## PRKACB, cAMP-dependent protein kinase in Macaca mulatta

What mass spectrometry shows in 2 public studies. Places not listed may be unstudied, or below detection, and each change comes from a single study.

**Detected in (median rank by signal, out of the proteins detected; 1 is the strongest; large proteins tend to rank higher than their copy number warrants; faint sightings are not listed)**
- frontal pole; no. 500 of 6000 (1 study)
- supramarginal gyrus; no. 550 of 6200 (1 study)
- hippocampus; no. 600 of 5800 (1 study)
- superior temporal gyrus; no. 660 of 6000 (1 study)
- fallopian tube; no. 760 of 6400 (1 study)
- adrenal gland; no. 850 of 7100 (1 study)
- ovary; no. 720 of 4400 (1 study)
- heart; no. 710 of 3300 (1 study)
- lung; no. 1000 of 6200 (1 study)
- pituitary gland; no. 1100 of 7200 (1 study)
- stomach; no. 1100 of 6600 (1 study)
- cecum; no. 1100 of 6500 (1 study)
- spleen; no. 1100 of 6400 (1 study)
- uterus; no. 1000 of 4800 (1 study)
- dorsolateral prefrontal cortex; no. 520 of 1100 (1 study)
- carotid artery; no. 1100 of 4500 (1 study)
- entorhinal cortex; no. 580 of 1300 (1 study)
- thymus; no. 1300 of 6800 (1 study)
- pancreas; no. 1200 of 5300 (1 study)
- primary visual cortex; no. 640 of 1200 (1 study)
- duodenum; no. 1500 of 5900 (1 study)
- skeletal muscle; no. 940 of 2000 (1 study)
- kidney; no. 3100 of 5900 (1 study)
- thyroid gland; no. 3400 of 5000 (1 study)